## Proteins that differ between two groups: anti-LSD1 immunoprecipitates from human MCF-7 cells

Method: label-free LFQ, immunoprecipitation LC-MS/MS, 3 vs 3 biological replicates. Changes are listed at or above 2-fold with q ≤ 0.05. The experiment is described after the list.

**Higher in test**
* ACTN4 Alpha-actinin-4 [O43707]; 9.3x, 3/3 agree, q=0.003
* SPTAN1 Spectrin alpha chain, non-erythrocytic 1 [Q13813]; 3.9x, 3/3 agree, q=0.0003
* TMOD3 Tropomodulin-3 [Q9NYL9]; 3.6x, 3/3 agree, q=0.004
* FLNA Filamin-A [P21333]; 3.1x, 3/3 agree, q=0.0003
* MYO1C Unconventional myosin-Ic [O00159]; 3x, 3/3 agree, q=0.04
* IDH3A Isocitrate dehydrogenase [NAD] subunit alpha, mitochondrial [P50213]; 2.4x, 3/3 agree, q=0.002
* NSF Vesicle-fusing ATPase [P46459]; 2.3x, 3/3 agree, q=0.01
* MYO1B Unconventional myosin-Ib [O43795]; 2.1x, 3/3 agree, q=0.003
* ACTB Actin, cytoplasmic 1 [P60709]; 2.1x, 3/3 agree, q=0.001
* GAN Gigaxonin [Q9H2C0]; 2x, 3/3 agree, q=0.005

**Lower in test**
* AHNAK Neuroblast differentiation-associated protein AHNAK [Q09666]; 8.7x, 3/3 agree, q=4e-05
* NCOA3 Nuclear receptor coactivator 3 [Q9Y6Q9]; 4.1x, 3/3 agree, q=0.001
* CARMIL1 F-actin-uncapping protein LRRC16A [Q5VZK9]; 3.8x, 3/3 agree, q=0.0003
* CRIP2 Cysteine-rich protein 2 [P52943]; 3.5x, 3/3 agree, q=0.0003
* SEC16A Protein transport protein Sec16A [O15027]; 3.4x, 3/3 agree, q=0.0003
* PLIN3 Perilipin-3 [O60664]; 3.3x, 3/3 agree, q=0.003
* RNF113A E3 ubiquitin-protein ligase RNF113A [O15541]; 2.5x, 3/3 agree, q=0.002
* SEPTIN9 Septin-9 [Q9UHD8]; 2.2x, 3/3 agree, q=0.01

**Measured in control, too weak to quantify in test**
* STAM2 Signal transducing adapter molecule 2 [O75886]; 3/3 replicates
* PDLIM7 PDZ and LIM domain protein 7 [Q9NR12]; 3/3 replicates
* EVL Ena/VASP-like protein [Q9UI08]; 3/3 replicates
* PRRC2C Protein PRRC2C [Q9Y520]; 3/3 replicates

The comparison: MC3324 (24 h) vs untreated. MC3324 is an experimental pan-inhibitor of lysine demethylases, including LSD1 (KDM1A), and is reported to lower estrogen receptor alpha levels in breast cancer cells. Endogenous LSD1 was immunoprecipitated from MCF-7 cells treated with 25 µM MC3324 for 24 hours and from untreated cells, and the co-precipitated proteins were compared.

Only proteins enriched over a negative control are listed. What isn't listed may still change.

The proteins recovered in higher amounts after treatment are mainly actin-cytoskeleton components, such as alpha-actinin-4, spectrin, filamin-A, actin and class I myosins. These are frequent nonspecific binders in immunoprecipitations, so their gain may reflect background rather than new partners. Those recovered less include the nuclear receptor coactivator NCOA3 and AHNAK.